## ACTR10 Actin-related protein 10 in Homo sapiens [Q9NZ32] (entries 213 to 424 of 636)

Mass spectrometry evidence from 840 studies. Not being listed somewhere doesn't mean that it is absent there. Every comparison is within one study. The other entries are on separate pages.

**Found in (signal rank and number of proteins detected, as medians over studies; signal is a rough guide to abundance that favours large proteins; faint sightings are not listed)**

• RD cells | #2800 of 7700 (2 studies, 2500 to 3000)
• HFFF-TERT fibroblasts | #2600 of 6900 (2 studies, 2300 to 2900)
• valve interstitial cells | #2700 of 7600 (1 study)
• cholangiocytes | #2700 of 7500 (1 study)
• MFM223 and MDA-MB-231 cells | #2600 of 6900 (1 study)
• RC-K8 cells | #2800 of 7800 (1 study)
• giant cell tumor of bone cells | #2700 of 7000 (1 study)
• SH-SY5Y cells | #2700 of 7100 (13 studies, middle half 2400 to 2900)
• iPSC-derived endothelial cells | #2600 of 6700 (1 study)
• embryoid bodies | #2700 of 7200 (1 study)
• glioblastoma cells | #2600 of 6800 (4 studies, 1300 to 3500)
• liver sinusoidal endothelial cells | #2600 of 6800 (1 study)
• MOLT-4 cells | #2500 of 6100 (1 study)
• U251 cells | #2600 of 6600 (2 studies, 2200 to 3000)
• HFFF-TERT fibroblasts (Homo sapiens with Vaccinia virus) | #2700 of 6900 (2 studies, 2400 to 3000)
• H1299 cells | #2800 of 7500 (2 studies, 2700 to 2900)
• DAOY cells | #2500 of 5900 (2 studies, 2200 to 2800)
• colon | #2400 of 5600 (2 studies, 2300 to 2500)
• coronary artery endothelial cells | #2000 of 3900 (2 studies, 1900 to 2100)
• SNU-423 cells | #2600 of 6600 (1 study)
• kidney tubulointerstitium | #2700 of 6800 (1 study)
• skeletal muscle | #2200 of 4700 (3 studies, 1300 to 3100)
• frontal lobe | #1800 of 2900 (1 study)
• U-937 cells | #2500 of 5800 (5 studies, 1800 to 3800)
• SaOS-2 cells | #2700 of 7000 (1 study)
• LNCaP AI cells | #2700 of 6700 (1 study)
• UM-UC-3 cells | #2100 of 4100 (2 studies, 1900 to 2300)
• trophoblast stem cells | #2400 of 5200 (2 studies, 2300 to 2500)
• sensorimotor cortex | #1900 of 3200 (1 study)
• HPAC cells | #2600 of 6100 (1 study)
• NCI-H660 cells | #3200 of 9500 (1 study)
• teratoma | #1900 of 3400 (1 study)
• DKFZ-BT66 cells | #2500 of 5700 (1 study)
• KGN cells | #2200 of 4200 (2 studies, 2000 to 2300)
• MEG-01 cells | #2800 of 7300 (2 studies, 1900 to 3800)
• QBI-293 cells | #2800 of 7000 (1 study)
• myoblasts | #1900 of 3400 (1 study)
• skeletal muscle fibers | #1900 of 3200 (1 study)
• SNU-C5 cells (Homo sapiens with Escherichia coli) | #3200 of 9100 (1 study)
• SUM159PT cells | #2500 of 5600 (5 studies, 1400 to 4800)
• pancreatic neuroendocrine neoplasm | #2800 of 7000 (1 study)
• leukemic stem/progenitor cells | #3000 of 7800 (1 study)
• middle temporal gyrus | #1900 of 3200 (1 study)
• occipital artery | #2200 of 4200 (1 study)
• trophectoderm-like cells | #3100 of 8600 (1 study)
• SW1463 cells | #3100 of 8600 (1 study)
• enteroids | #2700 of 6300 (1 study)
• MO3.13 cells | #1900 of 3200 (1 study)
• blood neutrophils | #2200 of 4000 (6 studies, 1700 to 2800)
• PSN1 cells | #3200 of 8900 (1 study)
• T-ALL cells | #2900 of 7500 (1 study)
• bladder cancer cell lines | #2400 of 4900 (1 study)
• glioma stem cells | #3200 of 8500 (2 studies, 2000 to 4300)
• femoral artery | #2100 of 3600 (1 study)
• MDA-MB-231 cells | #2400 of 4900 (25 studies, middle half 2000 to 2800)
• HEK293T cells | #2600 of 5600 (34 studies, middle half 2200 to 3200)
• brainstem organoids | #1900 of 3000 (1 study)
• trophectoderm stem cells | #1900 of 3000 (1 study)
• Ewing sarcoma cells | #2900 of 7300 (1 study)
• pancreas | #2700 of 6300 (2 studies, 2100 to 3400)
• kidney | #2300 of 4500 (3 studies, 2100 to 2900)
• skeletal muscle myotubes | #2000 of 3400 (2 studies, 1900 to 2200)
• fibroblasts (Homo sapiens with Human betaherpesvirus 5) | #2900 of 6900 (1 study)
• tear fluid | #2000 of 3200 (2 studies, 1900 to 2000)
• mobilized peripheral blood CD34+ cells | #3200 of 8300 (1 study)
• ARPE-19 cells | #2800 of 6600 (2 studies, 2600 to 3000)
• foreskin fibroblasts | #1900 of 3000 (3 studies, 1700 to 2300)
• SNU-C5 cells | #3100 of 8000 (1 study)
• NALM-6 cells | #3200 of 8100 (1 study)
• bone marrow mesenchymal progenitor cells | #2100 of 3500 (1 study)
• hepatic stellate cells | #2800 of 6400 (1 study)
• RCC4 cells | #2800 of 6300 (1 study)
• skin | #2400 of 4500 (4 studies, 1400 to 2900)
• GAMG cells | #2900 of 7000 (2 studies, 2300 to 3600)
• umbilical vein endothelial cells | #2700 of 5900 (3 studies, 2500 to 3000)
• prostate cancer cells | #3500 of 9600 (1 study)
• interventricular septum | #2600 of 5400 (1 study)
• SK-MEL-28 cells | #3700 of 11000 (1 study)
• DLD-1 cells | #2900 of 6600 (5 studies, 1300 to 3400)
• 1321N1 cells | #3700 of 11000 (1 study)
• Panc 10.05 cells | #2600 of 5500 (1 study)
• stem cell-derived cerebral organoids | #2600 of 5600 (1 study)
• A431 cells | #3100 of 7900 (3 studies, 2800 to 4600)
• Ramos cells | #2600 of 5500 (4 studies, 2100 to 3000)
• K029A cells | #2900 of 6600 (1 study)
• soleus muscle | #2100 of 3600 (1 study)
• OPM-2 cells | #3200 of 8100 (1 study)
• colorectal tumor | #3200 of 8000 (2 studies, 2400 to 3900)
• bone marrow stromal stem cells | #2200 of 3700 (1 study)
• HEK293 cells | #2900 of 6800 (36 studies, middle half 2500 to 3400)
• cytotrophoblast progenitor cells | #1900 of 2900 (1 study)
• MDA-MB-468 cells | #2900 of 6700 (3 studies, 1400 to 3100)
• DKFZ-BT40 cells | #2700 of 5600 (1 study)
• HCT116 cells | #2900 of 6500 (20 studies, middle half 2700 to 3500)
• LS180 cells | #3700 of 11000 (1 study)
• iPSC-derived cardioids | #2400 of 4600 (1 study)
• CD4+ CAR-T cells | #2600 of 5100 (1 study)
• LNCaP cells | #2900 of 6300 (4 studies, 1700 to 4000)
• parietal cortex | #2200 of 3700 (1 study)
• HAP1 cells | #3000 of 7100 (10 studies, middle half 2700 to 3300)
• naive T cells | #2700 of 5400 (1 study)
• keratinocytes | #2300 of 4100 (4 studies, 980 to 2400)
• hESC-derived organoids | #3100 of 7200 (1 study)
• OV231 cells | #3100 of 7200 (1 study)
• A549 cells (Homo sapiens with Influenza B virus) | #2700 of 5300 (1 study)
• HMC3 cells | #3300 of 8100 (2 studies, 2400 to 4200)
• colon mucosa | #2600 of 4900 (1 study)
• kidney tubules | #2600 of 5000 (1 study)
• SW1990 cells | #3100 of 7000 (1 study)
• Ewing sarcoma xenograft tumors (Homo sapiens with Mus musculus) | #2700 of 5600 (1 study)
• low-grade serous ovarian carcinoma cell lines | #2700 of 5500 (1 study)
• SW480 cells | #3200 of 7400 (6 studies, 2500 to 4500)
• AC16 cells | #3000 of 6500 (2 studies, 2300 to 3600)
• VL-17A cells | #2900 of 6100 (1 study)
• SEM cells | #3300 of 8100 (1 study)
• kidney cortex | #2900 of 6200 (1 study)
• rectal cancer | #2300 of 4000 (1 study)
• intermediate monocytes | #2400 of 4100 (1 study)
• Jurkat cells | #3000 of 6700 (12 studies, middle half 2600 to 3500)
• lung tumor | #3000 of 6600 (3 studies, 2300 to 4200)
• urinary bladder | #2500 of 4600 (1 study)
• temporal lobe | #2300 of 3800 (1 study)
• iPSC-derived macrophages | #2500 of 4500 (4 studies, 2100 to 4100)
• iPSC-derived myoblasts | #2800 of 5700 (1 study)
• diffuse intrinsic pontine glioma cells | #2400 of 4100 (1 study)
• glioblastoma stem cells | #2200 of 3400 (1 study)
• LPS141 cells | #3000 of 6600 (1 study)
• carotid atherosclerotic plaque | #2500 of 4400 (1 study)
• intestinal organoid monolayers (Homo sapiens with microbial community) | #3000 of 6300 (1 study)
• cardiac fibroblasts | #2400 of 3900 (1 study)
• HEK293T cells (Homo sapiens with Severe acute respiratory syndrome coronavirus 2) | #2700 of 5200 (1 study)
• H1792 cells | #2000 of 2900 (1 study)
• HFFF2 cells (Homo sapiens with Human betaherpesvirus 5) | #3100 of 6800 (1 study)
• Caco-2 cells (Homo sapiens with Severe acute respiratory syndrome coronavirus 2) | #3000 of 6100 (2 studies, 1800 to 4100)
• KYSE-270 cells | #3400 of 8300 (1 study)
• MCF-7 cells | #3200 of 7200 (13 studies, middle half 3200 to 4200)
• brown adipocytes | #2100 of 3100 (1 study)
• renal proximal tubular epithelial cells (Homo sapiens with BK polyomavirus) | #3300 of 7500 (1 study)
• OVCAR-8 cells | #3000 of 6300 (2 studies)
• PC-3 cells | #3000 of 6400 (9 studies, middle half 2700 to 3500)
• NCI-H23 cells | #3000 of 6100 (2 studies, 2100 to 3800)
• Huh7 cells (Homo sapiens with SARS coronavirus) | #3000 of 6500 (1 study)
• ERα-CALUX cells | #2600 of 4700 (1 study)
• A375 cells | #3000 of 6000 (10 studies, middle half 2600 to 3500)
• KM12C cells | #3100 of 6800 (1 study)
• cancer cell lines | #3200 of 6900 (2 studies, 2400 to 4000)
• SK-N-BE(2) cells | #3100 of 6600 (2 studies, 2900 to 3400)
• primary hepatocytes | #2800 of 5400 (2 studies)
• iPSC-derived astrocytes | #3200 of 6800 (4 studies, 1900 to 3600)
• SW620 cells | #3200 of 6800 (3 studies, 2800 to 4000)
• AsPC-1 cells | #2800 of 5300 (2 studies, 2500 to 3100)
• NCI-H2030 cells | #2900 of 5600 (2 studies, 2600 to 3200)
• jejunal enterocytes | #3000 of 6200 (1 study)
• OE33 cells | #2900 of 5500 (1 study)
• THP-1 macrophages | #2900 of 5500 (6 studies, 1900 to 3600)
• brain microvascular endothelial cells | #2700 of 4900 (5 studies, 1800 to 3300)
• myocardium | #3000 of 6000 (1 study)
• HepG2 cells | #3400 of 7700 (13 studies, middle half 3300 to 4200)
• C-28/I2 cells | #2400 of 3800 (1 study)
• lung | #2800 of 5300 (6 studies, 2000 to 3900)
• A549-ACE2 cells (Homo sapiens with Severe acute respiratory syndrome coronavirus 2) | #2900 of 5700 (3 studies, 2400 to 3600)
• A549 cells | #3300 of 7100 (20 studies, middle half 2700 to 3600)
• BT-20 cells | #3500 of 8100 (1 study)
• MIA PaCa-2 cells | #3100 of 6100 (7 studies, 2700 to 3900)
• myotubes | #2700 of 4800 (1 study)
• LP-1 cells | #3500 of 8100 (1 study)
• pheochromocytoma cells | #2400 of 3600 (1 study)
• HSMM-C3 cells | #2500 of 4100 (1 study)
• HaCaT cells | #3600 of 8400 (3 studies, 1600 to 3700)
• GSC456 glioblastoma stem cells | #3300 of 7000 (1 study)
• DU145 cells | #3100 of 6200 (2 studies, 2800 to 3400)
• renal proximal tubular epithelial cells | #3400 of 7500 (1 study)
• macrophages | #2400 of 3900 (1 study)
• BT-549 cells | #3300 of 7000 (3 studies, 3000 to 3300)
• A549 cells (Homo sapiens with Human adenovirus C serotype 5) | #3000 of 5600 (1 study)
• lung adenocarcinoma cells | #3300 of 7100 (2 studies, 3000 to 3600)
• jejunal enteroids | #3200 of 6700 (1 study)
• patient-derived tumoroids | #3200 of 6600 (1 study)
• N/TERT keratinocytes | #2700 of 4700 (1 study)
• A549-ACE2 cells | #3000 of 5700 (3 studies, 2200 to 3500)
• induced pluripotent stem cells | #3500 of 7800 (11 studies, middle half 2800 to 3700)
• T47D cells | #3000 of 5700 (4 studies, 1100 to 3300)
• monocytes | #2500 of 3900 (1 study)
• right atrium | #2900 of 5200 (2 studies, 2500 to 3300)
• BT-474 cells | #3100 of 5800 (4 studies, 1500 to 3300)
• AML cells | #3100 of 5800 (4 studies, 2500 to 3900)
• Tig120 fibroblasts | #2400 of 3500 (1 study)
• CD34+ hematopoietic stem/progenitor cells | #3300 of 7000 (1 study)
• H460 cells | #3200 of 6500 (1 study)
• granulosa cells | #2900 of 5200 (2 studies, 2000 to 3700)
• SK-N-BE(2) cells (Homo sapiens with Human alphaherpesvirus 3) | #3000 of 5600 (1 study)
• AMO-1 cells | #2900 of 5300 (1 study)
• RKO cells | #3200 of 6500 (6 studies, 2800 to 3900)
• astrocytes | #2800 of 4800 (2 studies, 2400 to 3200)
• LM3 cells | #2900 of 5300 (1 study)
• Hep3B2.1-7 cells | #3300 of 6600 (1 study)
• Huh7 cells (Homo sapiens with Severe acute respiratory syndrome coronavirus 2) | #3100 of 5900 (2 studies, 2300 to 3900)
• BT40 cells | #2800 of 4600 (1 study)
• H9 embryonic stem cells | #2800 of 4600 (1 study)
• embryonic stem cells | #3700 of 8100 (4 studies, 3500 to 4800)
• KM12L4a cells | #3100 of 5600 (1 study)
• LS1034 cells | #3600 of 7900 (1 study)
• exocrine pancreas parenchyma | #3100 of 5900 (1 study)
• pancreatic islets | #3100 of 5800 (2 studies, 3000 to 3200)
• exocrine pancreas | #3100 of 5800 (2 studies, 3000 to 3300)
• kidney organoids | #2600 of 3800 (2 studies, 2400 to 2700)
• SU.86.86 cells | #3700 of 7900 (1 study)
• ovarian tumor | #3600 of 7300 (3 studies, 3100 to 3700)
• MCF7 and T47D cells | #3600 of 7400 (1 study)
• EBC-1 cells | #3500 of 7100 (1 study)
• mammary epithelial and breast cancer cell lines | #2700 of 4300 (1 study)
• high-grade glioma | #2800 of 4600 (1 study)